Amuc_0127 (Transposase IS3/IS911 family protein), Akkermansia muciniphila

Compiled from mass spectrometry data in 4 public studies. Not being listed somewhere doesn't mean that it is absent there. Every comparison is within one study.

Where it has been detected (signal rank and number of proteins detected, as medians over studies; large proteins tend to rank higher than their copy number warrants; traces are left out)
• cultured cells: rank 180 of 1100 (2 studies, 75 to 280)
• feces (Mus musculus with Bacteroides caecimuris with Akkermansia muciniphila): rank 1800 of 3900 (1 study)

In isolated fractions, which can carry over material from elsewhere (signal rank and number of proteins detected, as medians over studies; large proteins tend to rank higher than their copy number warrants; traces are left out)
• cultured cells, extracellular vesicles: rank 78 of 1200 (1 study)

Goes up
• added Akkermansia muciniphila vs Bacteroides caecimuris alone, in control mice — feces of gnotobiotic mice colonized with Bacteroides caecimuris — quantified only in wild type, +Akkermansia (n=6)
• added Akkermansia muciniphila vs Bacteroides caecimuris alone, in Hsp60-deleted mice — feces of gnotobiotic mice colonized with Bacteroides caecimuris — quantified only in Hsp60 deletion, +Akkermansia (n=6)

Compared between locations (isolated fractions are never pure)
• extracellular vesicles vs EV-free supernatant — secreted fractions of Akkermansia muciniphila culture medium — 12x higher (n=3)